Title: Homo sapiens NUPR1 (Nuclear protein 1)

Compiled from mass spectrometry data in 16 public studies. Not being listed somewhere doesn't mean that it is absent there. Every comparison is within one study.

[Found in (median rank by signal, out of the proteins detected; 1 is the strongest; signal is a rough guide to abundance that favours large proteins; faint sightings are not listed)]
* RCC4 cells [no. 2900 of 6300 (1 study)]
* VCaP cells [no. 4400 of 7100 (1 study)]

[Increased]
* MG132 vs DMSO in cysteine-free medium, in human HEK293T cells: 3.7-fold (n=4)
* acetaminophen plus interleukin-6 vs interleukin-6 alone, in human HepG2 hepatoma cells: quantified only in IL-6 + APAP (n=3)
* diclofenac plus interleukin-6 vs interleukin-6 alone, in human HepG2 hepatoma cells: quantified only in IL-6 + DCF (n=3)
* TGFb vs serum-free medium alone, in human LX2 hepatic stellate cells: 2-fold (n=3)
* long-term estrogen deprivation vs parental regular medium, in human MCF7 breast cancer cells: 9.3-fold (n=3)
* day 2 vs day 0 of adipogenic induction, no inhibitor, in human mesenchymal stem cells during induced adipogenic differentiation: 5.9-fold (n=3)
* CDS2 knockout vs control sgRNA, in human SK-MEL-2 melanoma cells: 4.8-fold (n=4)
* EL133 vs DMSO, in human U2OS cells: 2-fold (n=4)
* Bardoxolone vs DMSO, in human U2OS cells: 1.6-fold (n=4)

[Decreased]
* A-83-01 vs no inhibitor, both with TGFb, in human LX2 hepatic stellate cells: 2.2-fold (n=3)
* 25% cell-free amniotic fluid vs none, both with TGFb, in human LX2 hepatic stellate cells: 3.4-fold (n=3)
* acinar cell carcinoma vs normal, in formalin-fixed paraffin-embedded pancreas tissue from people: quantified only in normal (n=9)
* pancreatoblastoma vs normal, in formalin-fixed paraffin-embedded pancreas tissue from people: quantified only in normal (n=9)
* pancreatic ductal adenocarcinoma vs normal, in formalin-fixed paraffin-embedded pancreas tissue from people: 11-fold (n=9)
* 10 µM TCBPS vs DMSO (8 days), in in vitro differentiated human SGBS adipocytes: quantified only in DMSO 8 days (n=4)
* TBXT-inhibiting DARPin D4 vs control DARPin E3_5, both with non-targeting sgRNA, in human UM-Chor1 chordoma cells expressing Cas9: 3-fold (n=3)

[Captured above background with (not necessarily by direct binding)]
* 3D spheres enriched for cancer stem cells vs adherent 2D culture, in primary high-grade serous ovarian cancer cells derived from patient ascites and cultured ex vivo: 6.9-fold (n=10)

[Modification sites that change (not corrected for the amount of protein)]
* S58 phosphorylation (O60356): 10% serum (10 min) vs untreated, in human cardiac myocytes (HCM) in culture: 3-fold lower (n=4)
* S58 phosphorylation (O60356): DYRK1B-SFB overexpression (doxycycline, 36 h) vs DYRK1B control line, in human RPE1 epithelial cells: 2.2-fold higher (n=2)
* S58 phosphorylation (O60356): thapsigargin (1 h) vs DMSO control, in human U2OS cells: 4.2-fold lower (n=4)